aroA – Protein AroA(G) in Bacillus subtilis [P39912]

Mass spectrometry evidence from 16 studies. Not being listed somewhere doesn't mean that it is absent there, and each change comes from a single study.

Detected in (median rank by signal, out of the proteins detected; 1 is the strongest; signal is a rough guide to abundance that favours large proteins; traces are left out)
pellicle biofilm [no. 14 of 2500 (1 study)]
cultured cells [no. 240 of 1600 (9 studies, middle half 120 to 290)]
spores and germinating cells [no. 320 of 1500 (1 study)]
spores [no. 540 of 1500 (2 studies, 430 to 650)]

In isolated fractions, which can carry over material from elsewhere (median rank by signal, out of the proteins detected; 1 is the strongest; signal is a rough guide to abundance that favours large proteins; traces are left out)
cultured cells, cytosol [no. 44 of 930 (2 studies, 30 to 59)]
cultured cells, soluble fraction [no. 140 of 1700 (1 study)]
cultured cells, culture medium [no. 250 of 1300 (1 study)]

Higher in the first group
3% ethanol (60 min) vs untreated [Bacillus subtilis PY79 wild-type cells]: 1.5× (n=3)
60 min at 54 °C vs before heat shock, wild type [Bacillus subtilis cultures grown in LB medium at 37 °C]: 1.7× (n=3)
transition phase vs late exponential phase, ymcA deletion [Bacillus subtilis 168 cells grown in LB]: 1.9× (n=4)

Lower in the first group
transition phase vs late exponential phase, wild type [Bacillus subtilis 168 cells grown in LB]: 1.6× (n=4)
32 h vs 8 h of biofilm growth [pellicle biofilm of Bacillus subtilis NCIB 3610]: 2× (n=3)